(R)-3-hydroxydecanoyl-ACP:CoA transacylase (phaG), Pseudomonas putida

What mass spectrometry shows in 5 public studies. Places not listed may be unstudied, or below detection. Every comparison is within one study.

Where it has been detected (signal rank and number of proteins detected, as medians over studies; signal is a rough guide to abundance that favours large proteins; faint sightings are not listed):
- cultured cells: no. 1200 of 2100 (3 studies, 780 to 1400)

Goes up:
- Pseudomonas putida KT2440 wild-type cells carrying plasmid pTE518 | 1 g/L isoprenol vs glucose | quantified only in 1 g/L isoprenol (n=2)
- Pseudomonas putida KT2440 cells | 0.5 uM PQQ vs DMSO, start-phase culture | 2-fold (n=4)
- Pseudomonas putida KT2440 cells | 50 uM PQQ vs DMSO, start-phase culture | 2.1-fold (n=4)

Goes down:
- Pseudomonas putida KT2440 engineered strain 2595 | 24 h vs 8 h in deepwell plates | quantified only in deepwell 8 h (n=3)
- Pseudomonas putida KT2440 engineered strain 2595 | 48 h vs 8 h in deepwell plates | quantified only in deepwell 8 h (n=3)
- Pseudomonas putida KT2440 engineered strain 2595 | 24 h vs 8 h in tubes | quantified only in tube 8 h (n=3)
- Pseudomonas putida KT2440 engineered strain 2595 | 48 h vs 8 h in tubes | quantified only in tube 8 h (n=3)
- rhamnolipid-producing Pseudomonas putida JAG1 (KT2440 derivative) cells grown in M9 mineral medium | acetate vs glucose as sole carbon source | 1.8-fold (n=5)

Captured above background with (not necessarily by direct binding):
- Pseudomonas putida KT2440 cells labeled in situ and enriched on streptavidin | PQQ2 probe vs native PQQ | 2.1-fold (n=4)